DG 14:1_14:1

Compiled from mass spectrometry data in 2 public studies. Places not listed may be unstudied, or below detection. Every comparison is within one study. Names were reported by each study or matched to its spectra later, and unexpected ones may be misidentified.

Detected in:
- head (Drosophila melanogaster) [1 study]
- ear skin (Mus musculus) [1 study]

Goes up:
- ear skin of 8-10 week old male C57BL/6J mice; Fads2 knockout vs wild type: 1.7-fold (n=3)